Zea mays Proteasome subunit beta (LOC100283981)

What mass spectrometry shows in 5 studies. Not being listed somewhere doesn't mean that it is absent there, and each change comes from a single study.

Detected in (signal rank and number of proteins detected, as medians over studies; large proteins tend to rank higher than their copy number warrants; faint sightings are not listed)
• root (Zea mays with Herbaspirillum seropedicae)  no. 340 of 1000 (1 study)
• leaf  no. 970 of 1600 (2 studies, 960 to 980)
• root  no. 1600 of 3700 (2 studies, 1200 to 2000)